## RPL17, Large ribosomal subunit protein uL22 in Homo sapiens [P18621] (entries 1 to 250 of 1251)

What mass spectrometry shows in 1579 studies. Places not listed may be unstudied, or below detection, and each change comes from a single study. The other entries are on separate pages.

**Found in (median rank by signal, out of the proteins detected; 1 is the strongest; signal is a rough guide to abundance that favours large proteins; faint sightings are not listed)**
• LN-18 cells [rank 32 of 2300 (1 study)]
• telencephalic organoids [rank 59 of 5900 (1 study)]
• 1321N1 cells [rank 87 of 11000 (1 study)]
• lymphoma cell lines [rank 86 of 9100 (1 study)]
• MDA-MB-415 cells [rank 62 of 4000 (1 study)]
• prostate cancer organoids [rank 92 of 7100 (1 study)]
• BLM cells [rank 110 of 7700 (1 study)]
• HEL cells [rank 96 of 5500 (1 study)]
• BxPC-3 cells [rank 76 of 3300 (3 studies, 75 to 360)]
• Ramos cells [rank 90 of 4500 (5 studies, 48 to 220)]
• lung microvascular endothelial cells [rank 91 of 4600 (1 study)]
• SK-MEL-147 cells [rank 120 of 8000 (1 study)]
• 143B cells [rank 93 of 4500 (1 study)]
• TIG-3 cells [rank 120 of 6700 (1 study)]
• BT40 cells [rank 98 of 4600 (1 study)]
• A549-ACE2 cells (Homo sapiens with Severe acute respiratory syndrome-related coronavirus) [rank 110 of 5700 (1 study)]
• OV81.2 cells [rank 130 of 7200 (1 study)]
• CD8+ CAR-T cells [rank 120 of 6400 (1 study)]
• MEL202 R625G-DEG cells [rank 140 of 7900 (1 study)]
• H1299 cells [rank 140 of 7300 (3 studies, 130 to 270)]
• A549-ACE2 cells (Homo sapiens with Severe acute respiratory syndrome coronavirus 2) [rank 120 of 5700 (3 studies, 100 to 500)]
• OSU-CLL cells [rank 47 of 840 (1 study)]
• neural progenitor cells [rank 130 of 5700 (5 studies, 110 to 330)]
• fibroblasts (Homo sapiens with Human betaherpesvirus 5) [rank 140 of 6900 (1 study)]
• ES-2 cells [rank 120 of 4800 (1 study)]
• AC16 cells [rank 140 of 6500 (2 studies, 130 to 140)]
• double-positive cells [rank 130 of 5800 (1 study)]
• HT-1080 cells [rank 120 of 5000 (5 studies, 77 to 190)]
• IGROV1 cells [rank 120 of 5200 (1 study)]
• LS180 cells [rank 180 of 11000 (1 study)]
• A549-ACE2 cells [rank 130 of 5700 (3 studies, 130 to 450)]
• WM239A cells [rank 150 of 7200 (1 study)]
• SK-MEL-2 cells [rank 140 of 6600 (1 study)]
• JHOC-5 cells [rank 150 of 6900 (2 studies, 140 to 160)]
• tumor pericytes [rank 140 of 5600 (1 study)]
• SCC61 cells [rank 110 of 3300 (1 study)]
• brain endothelial cells [rank 170 of 8500 (1 study)]
• H460 cells [rank 130 of 4800 (2 studies, 110 to 150)]
• QH cells [rank 110 of 3500 (1 study)]
• trophectoderm-like cells [rank 180 of 8600 (1 study)]
• JSQ-3 cells [rank 110 of 3300 (1 study)]
• HEL92.1.7 cells [rank 150 of 5800 (1 study)]
• HEK293A cells [rank 130 of 4400 (1 study)]
• Flp-In T-REx 293 cells [rank 180 of 8300 (1 study)]
• SD-1 cells [rank 150 of 5700 (1 study)]
• neurons [rank 150 of 5800 (1 study)]
• NIH:OVCAR-3 cells [rank 140 of 4900 (1 study)]
• A2780 cells [rank 170 of 7300 (3 studies, 140 to 200)]
• HEK293 Flp-In cells [rank 180 of 8400 (1 study)]
• H4 cells [rank 140 of 5100 (1 study)]
• KM12C cells [rank 170 of 6800 (1 study)]
• HT-29 cells [rank 170 of 7100 (6 studies, 93 to 850)]
• SCaBER cells [rank 150 of 5400 (1 study)]
• cholangiocytes [rank 180 of 7500 (1 study)]
• pluripotent stem cells [rank 150 of 5600 (1 study)]
• Huh7 cells (Homo sapiens with MERS coronavirus) [rank 170 of 6900 (1 study)]
• SK-MEL-28 cells [rank 170 of 7000 (2 studies, 140 to 200)]
• SK-N-SH cells (Homo sapiens with Severe acute respiratory syndrome coronavirus 2) [rank 140 of 4600 (1 study)]
• LS1034 cells [rank 180 of 7900 (1 study)]
• OV231 cells [rank 180 of 7200 (1 study)]
• OVCAR-3 cells [rank 180 of 7300 (3 studies, 56 to 560)]
• LPS141 cells [rank 170 of 6600 (1 study)]
• HGEK-16 gingival keratinocytes [rank 120 of 3100 (1 study)]
• hCMEC/D3 cells [rank 160 of 5500 (2 studies, 140 to 170)]
• MD55A3 cells [rank 180 of 7700 (1 study)]
• SEM cells [rank 190 of 8100 (1 study)]
• HFFF-TERT fibroblasts (Homo sapiens with human cytomegalovirus) [rank 160 of 5800 (1 study)]
• OE33 cells [rank 150 of 4600 (2 studies, 99 to 190)]
• ERα-CALUX cells [rank 150 of 4700 (1 study)]
• OVSAHO cells [rank 150 of 5000 (1 study)]
• OCI-AML5 cells [rank 170 of 5900 (1 study)]
• RD cells [rank 190 of 7700 (2 studies, 93 to 290)]
• VCaP cells [rank 170 of 6300 (2 studies, 72 to 280)]
• D283 Med cells [rank 220 of 9600 (1 study)]
• kidney endothelial cells [rank 200 of 8500 (1 study)]
• H441 cells [rank 190 of 7600 (3 studies, 180 to 590)]
• HCC1937 cells [rank 140 of 4100 (1 study)]
• lung endothelial cells [rank 210 of 8500 (1 study)]
• SK-N-BE(2)-C cells [rank 150 of 4700 (1 study)]
• iPSC-derived cardiomyocyte differentiation culture [rank 150 of 4400 (1 study)]
• exocrine pancreas [rank 170 of 5800 (2 studies, 100 to 240)]
• skin organoid epidermis [rank 190 of 7100 (1 study)]
• KG-1a cells [rank 180 of 6000 (1 study)]
• KM12SM cells [rank 190 of 6700 (1 study)]
• PLB-985 cells [rank 180 of 5900 (1 study)]
• RCC4 cells [rank 180 of 6300 (1 study)]
• KG-1 cells [rank 180 of 6000 (1 study)]
• MFM223 and MDA-MB-231 cells [rank 190 of 6900 (1 study)]
• blastocyst [rank 180 of 5800 (1 study)]
• HMy2.C1R cells [rank 200 of 7700 (1 study)]
• LUHMES cells [rank 160 of 4700 (2 studies, 120 to 200)]
• iPSC-derived cardiac cells [rank 190 of 6800 (1 study)]
• Flp-In 293 cells [rank 210 of 7700 (1 study)]
• endothelial colony forming cells [rank 220 of 8300 (1 study)]
• SQ20B cells [rank 130 of 3200 (1 study)]
• glioma stem cells [rank 200 of 7000 (3 studies, 89 to 200)]
• SIG-M5 cells [rank 180 of 5800 (1 study)]
• HMEC-1 cells [rank 140 of 3300 (1 study)]
• HPNE cells [rank 170 of 4900 (1 study)]
• mobilized peripheral blood CD34+ cells [rank 220 of 8300 (1 study)]
• MOLM-13 cells [rank 180 of 5800 (3 studies, 100 to 210)]
• luminal progenitor cells [rank 180 of 5800 (1 study)]
• Huh7 cells (Homo sapiens with SARS coronavirus) [rank 200 of 6500 (1 study)]
• MEG-01 cells [rank 210 of 7300 (2 studies, 150 to 280)]
• HAP1 cells [rank 210 of 7000 (12 studies, middle half 150 to 370)]
• aortic endothelial cells [rank 200 of 6100 (2 studies, 190 to 200)]
• EOL-1 cells [rank 190 of 5900 (1 study)]
• HGEK-16 gingival keratinocytes (Homo sapiens with Aggregatibacter actinomycetemcomitans) [rank 140 of 3300 (1 study)]
• A375 cells [rank 190 of 5600 (16 studies, middle half 130 to 210)]
• IMR-90 cells [rank 230 of 8500 (1 study)]
• K562 cells [rank 190 of 5800 (23 studies, middle half 140 to 280)]
• SKM-1 cells [rank 200 of 6000 (1 study)]
• colon cancer cells [rank 200 of 6100 (1 study)]
• leukemic stem/progenitor cells [rank 220 of 7800 (1 study)]
• HK-2 cells (Homo sapiens with Severe acute respiratory syndrome coronavirus 2) [rank 170 of 4300 (1 study)]
• ACH-3P cells [rank 130 of 2600 (1 study)]
• hematopoietic stem cells [rank 150 of 3500 (1 study)]
• liver endothelial cells [rank 240 of 8400 (1 study)]
• A1847 cells [rank 170 of 4400 (1 study)]
• HGEK-16 gingival keratinocytes (Homo sapiens with Aggregatibacter aphrophilus with Aggregatibacter actinomycetemcomitans) [rank 150 of 3300 (1 study)]
• blood outgrowth endothelial cells [rank 240 of 8300 (1 study)]
• HEK293 cells [rank 190 of 5500 (52 studies, middle half 140 to 280)]
• NCI-H2030 cells [rank 200 of 5600 (2 studies, 150 to 240)]
• fibroblasts [rank 200 of 5700 (6 studies, 120 to 850)]
• HD-MB03 cells [rank 170 of 4300 (2 studies, 87 to 260)]
• THP-1 cells (Homo sapiens with Mycobacterium marinum) [rank 150 of 3100 (1 study)]
• imBMEP-A cells [rank 160 of 3500 (1 study)]
• SET-2 cells [rank 200 of 5900 (1 study)]
• WM989-A6-G3 cells [rank 45 of 280 (1 study)]
• AC16 cells (Homo sapiens with Severe acute respiratory syndrome coronavirus 2) [rank 180 of 4400 (1 study)]
• diffuse intrinsic pontine glioma cells [rank 140 of 2600 (1 study)]
• HUVEC-CS cells [rank 210 of 5900 (1 study)]
• RC-K8 cells [rank 240 of 7800 (1 study)]
• cardiac endothelial cells [rank 250 of 8400 (1 study)]
• A549 cells (Homo sapiens with Influenza A virus) [rank 230 of 7100 (4 studies, 30 to 550)]
• HCT116 cells [rank 200 of 5100 (34 studies, middle half 160 to 310)]
• induced pluripotent stem cells [rank 230 of 7000 (20 studies, middle half 170 to 360)]
• KURAMOCHI cells [rank 200 of 5100 (1 study)]
• RKO cells [rank 200 of 5200 (9 studies, middle half 160 to 240)]
• AGS cells [rank 200 of 5300 (3 studies, 180 to 230)]
• A375R cells [rank 210 of 5600 (1 study)]
• kidney tubular epithelial cells [rank 270 of 9200 (1 study)]
• UT-7 cells [rank 210 of 5900 (1 study)]
• hTERT RPE-1 cells [rank 240 of 7100 (3 studies, 180 to 370)]
• PSN1 cells [rank 260 of 8900 (1 study)]
• intrahepatic cholangiocarcinoma cell lines [rank 140 of 2700 (1 study)]
• HEK293T cells (Homo sapiens with Severe acute respiratory syndrome coronavirus 2) [rank 200 of 5200 (1 study)]
• NB4 cells [rank 200 of 4900 (2 studies, 180 to 220)]
• iPSC-derived myoblasts [rank 220 of 5700 (1 study)]
• MV4-11 cells [rank 230 of 6300 (6 studies, 100 to 610)]
• HGEK-16 gingival keratinocytes (Homo sapiens with Aggregatibacter aphrophilus) [rank 160 of 3300 (1 study)]
• CD4+CCR6+ T cells [rank 200 of 5000 (1 study)]
• SK-MEL-239 cells [rank 200 of 4700 (1 study)]
• metastatic pancreatic ductal adenocarcinoma tumor [rank 240 of 7000 (1 study)]
• THP-1 cells (Homo sapiens with Semliki Forest virus) [rank 210 of 4900 (1 study)]
• Huh7 cells [rank 240 of 6500 (14 studies, middle half 190 to 300)]
• JJN-3 cells [rank 270 of 8400 (1 study)]
• Jurkat cells [rank 210 of 5000 (20 studies, middle half 130 to 300)]
• BE(2)-C cells [rank 220 of 5400 (2 studies, 190 to 250)]
• bronchial epithelial cells (Homo sapiens with Severe acute respiratory syndrome coronavirus 2) [rank 220 of 5400 (1 study)]
• MOLT-16 cells [rank 170 of 3400 (1 study)]
• KM12L4a cells [rank 220 of 5600 (1 study)]
• DLD-1 cells [rank 180 of 3800 (9 studies, middle half 150 to 300)]
• enteroids [rank 240 of 6300 (1 study)]
• CaOV3 cells [rank 210 of 5000 (1 study)]
• MM6 cells [rank 230 of 5900 (1 study)]
• 22Rv1 cells [rank 220 of 5100 (8 studies, middle half 130 to 250)]
• T-REx-293 cells [rank 250 of 7100 (2 studies, 210 to 300)]
• HEK293T cells [rank 220 of 5200 (47 studies, middle half 170 to 330)]
• SK-HEP-1 cells [rank 180 of 3600 (1 study)]
• SK-N-SH cells (Homo sapiens with West Nile virus) [rank 170 of 3200 (1 study)]
• 1BR3-hTERT cells [rank 260 of 7400 (1 study)]
• SK-N-SH cells [rank 170 of 3300 (1 study)]
• SK-N-SH cells (Homo sapiens with Japanese encephalitis virus) [rank 170 of 3200 (1 study)]
• cancer cell lines [rank 250 of 6900 (2 studies, 79 to 430)]
• OCI-AML3 cells [rank 200 of 4300 (3 studies, 180 to 820)]
• T cells [rank 190 of 3700 (7 studies, 110 to 1100)]
• ACHN cells [rank 180 of 3400 (1 study)]
• T24 cells [rank 200 of 4400 (4 studies, 110 to 320)]
• HFE145 cells [rank 150 of 2400 (1 study)]
• Huh7 xenograft tumor (Homo sapiens with Mus musculus) [rank 200 of 4400 (1 study)]
• LX-2 cells [rank 260 of 7300 (2 studies, 170 to 360)]
• U-937 cells [rank 220 of 4900 (7 studies, 140 to 510)]
• SK-BR-3 cells [rank 230 of 5600 (3 studies, 180 to 870)]
• H1944 cells [rank 160 of 2700 (1 study)]
• NBL-S cells [rank 200 of 3900 (1 study)]
• NCI-H1975 cells [rank 230 of 5500 (2 studies, 150 to 320)]
• valve interstitial cells [rank 270 of 7600 (1 study)]
• hTERT-BJ-5ta fibroblasts [rank 150 of 2300 (1 study)]
• pancreas [rank 190 of 3600 (6 studies, 65 to 580)]
• mesenchymal stem cells [rank 220 of 4800 (4 studies, 160 to 300)]
• Mono-Mac-6 cells [rank 250 of 6000 (1 study)]
• MelJuSo cells [rank 230 of 5000 (2 studies, 160 to 290)]
• H9 embryonic stem cells [rank 220 of 4600 (1 study)]
• A549 cells [rank 250 of 6200 (31 studies, middle half 170 to 370)]
• pheochromocytoma cells [rank 190 of 3600 (1 study)]
• PEO1 cells [rank 250 of 6300 (1 study)]
• iPSC-derived dopaminergic neurons [rank 300 of 8800 (1 study)]
• EGI-1 cells [rank 240 of 5800 (1 study)]
• SW480 cells [rank 260 of 6500 (9 studies, middle half 200 to 300)]
• SeAx cells [rank 190 of 3500 (1 study)]
• LS174T cells [rank 220 of 4700 (2 studies, 190 to 260)]
• HBEC3-KT cells [rank 220 of 4600 (1 study)]
• ARPE-19 cells [rank 260 of 6600 (2 studies, 250 to 280)]
• gastric cancer cell lines [rank 280 of 7500 (1 study)]
• HFFF2 cells (Homo sapiens with Human betaherpesvirus 5) [rank 270 of 6800 (1 study)]
• SH-SY5Y cells [rank 280 of 7100 (16 studies, middle half 210 to 580)]
• microglia [rank 280 of 7200 (1 study)]
• NCI-H660 cells [rank 320 of 9500 (1 study)]
• JeKo-1 cells [rank 250 of 5500 (1 study)]
• SW48 cells [rank 190 of 3400 (1 study)]
• AMO-1 cells [rank 210 of 3900 (2 studies, 180 to 240)]
• MCF10A cells [rank 200 of 3400 (11 studies, middle half 150 to 240)]
• BJ-5ta cells [rank 270 of 6400 (1 study)]
• SW620 cells [rank 240 of 5000 (6 studies, 180 to 490)]
• OECM-1 cells [rank 280 of 6700 (1 study)]
• low-grade serous ovarian carcinoma cell lines [rank 250 of 5500 (1 study)]
• A549 cells (Homo sapiens with Severe acute respiratory syndrome coronavirus 2) [rank 220 of 4100 (4 studies, 180 to 810)]
• BeWo b30 cells [rank 220 of 4000 (1 study)]
• ME-1 cells [rank 260 of 5800 (1 study)]
• olfactory neuroepithelial cells [rank 180 of 2900 (1 study)]
• neural stem cells [rank 310 of 8400 (2 studies, 180 to 440)]
• articular chondrocytes [rank 210 of 4000 (2 studies, 180 to 250)]
• CD34+ hematopoietic stem/progenitor cells [rank 280 of 7000 (1 study)]
• umbilical vein endothelial cells [rank 220 of 4100 (6 studies, 110 to 350)]
• SUM159PT cells [rank 260 of 5600 (6 studies, 130 to 620)]
• VL-17A cells [rank 270 of 6100 (1 study)]
• SNU-C5 cells (Homo sapiens with Escherichia coli) [rank 330 of 9100 (1 study)]
• LNCaP AI cells [rank 280 of 6700 (1 study)]
• meibomian gland carcinoma cells [rank 210 of 3800 (1 study)]
• bronchial epithelial cells (Homo sapiens with Severe acute respiratory syndrome-related coronavirus) [rank 260 of 5400 (1 study)]
• BEAS-2B cells [rank 180 of 2500 (3 studies, 160 to 250)]
• MIA PaCa-2 cells [rank 250 of 5100 (13 studies, middle half 220 to 320)]
• HepG2 cells [rank 280 of 6200 (19 studies, middle half 190 to 520)]
• hESC-derived organoids [rank 300 of 7200 (1 study)]
• intermediate monocytes [rank 230 of 4100 (1 study)]
• ML-2 cells [rank 270 of 5800 (1 study)]
• HUVEC [rank 280 of 6000 (7 studies, 180 to 430)]
• brain organoids (Homo sapiens with Oropouche virus) [rank 260 of 5200 (1 study)]
• adipose-derived stem cells [rank 200 of 3100 (1 study)]
• RPE1 cells [rank 200 of 3000 (5 studies, 120 to 300)]
• H1975 cells [rank 200 of 3000 (1 study)]
• Expi293F cells [rank 210 of 3400 (1 study)]
• gingival epithelial cells [rank 120 of 1100 (1 study)]
• WPMY-1 cells [rank 200 of 3100 (1 study)]
• KGN cells [rank 240 of 4100 (3 studies, 210 to 330)]
• RS4;11 cells [rank 280 of 5800 (1 study)]
• HFF-1 cells [rank 250 of 4700 (4 studies, 150 to 280)]
• cultured cancer cells [rank 340 of 8300 (1 study)]
• transplanted colon organoids [rank 260 of 4700 (1 study)]